Dedicator of cyto-kinesis 1 (Dock1), Rattus norvegicus

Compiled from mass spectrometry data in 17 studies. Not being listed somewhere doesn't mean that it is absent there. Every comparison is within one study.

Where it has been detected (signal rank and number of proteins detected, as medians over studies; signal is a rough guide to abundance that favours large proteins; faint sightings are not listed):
* neurointermediate lobe of pituitary — rank 560 of 7800 (1 study)
* heart primordium — rank 1100 of 7200 (1 study)
* primitive heart tube — rank 1200 of 7100 (1 study)
* biotube graft — rank 760 of 1600 (1 study)
* Sertoli cells — rank 1900 of 4400 (1 study)
* hippocampus — rank 2400 of 6800 (4 studies, 2000 to 4900)
* cerebellar white matter — rank 2200 of 4900 (1 study)
* frontal cortex — rank 2600 of 6700 (1 study)
* oligodendrocyte precursor cells — rank 1900 of 3400 (1 study)
* cardiomyocytes — rank 2800 of 5500 (1 study)
* left atrium — rank 3100 of 5600 (1 study)
* right atrium — rank 3100 of 5700 (1 study)
* left ventricle — rank 3100 of 5400 (1 study)
* PC12 cells — rank 2600 of 3900 (1 study)
* cerebellum molecular layer — rank 3000 of 5100 (1 study)
* right ventricle — rank 3300 of 5300 (1 study)
* cultured neuronal cells — rank 4200 of 6300 (1 study)

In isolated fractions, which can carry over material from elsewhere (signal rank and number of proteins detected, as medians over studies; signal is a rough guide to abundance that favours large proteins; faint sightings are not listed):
* L6 myoblasts, membranes — rank 630 of 6200 (1 study)

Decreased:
* 3 days of differentiation vs undifferentiated myoblasts, in membrane-enriched fraction of rat L6 myoblast cell line differentiated into myotubes: 1.5x (n=3)
* 7-day myotubes vs undifferentiated myoblasts, in membrane-enriched fraction of rat L6 myoblast cell line differentiated into myotubes: 1.7x (n=3)

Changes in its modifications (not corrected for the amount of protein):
* S1743 phosphorylation (D3ZZW1): aripiprazole vs untreated, in differentiated rat L6 myotubes: 2.1x higher (n=4)
* S1860 phosphorylation (D3ZZW1): DNP vs untreated, in differentiated rat L6 myotubes: 2.3x lower (n=4)
* S1860 phosphorylation (D3ZZW1): aripiprazole vs untreated, in differentiated rat L6 myotubes: 1.6x lower (n=4)
* S1860 phosphorylation (D3ZZW1): thapsigargin vs untreated, in differentiated rat L6 myotubes: 2.3x higher (n=4)
* S1860 phosphorylation (D3ZZW1): hyperosmotic stress vs untreated, in differentiated rat L6 myotubes: 5.5x higher (n=3)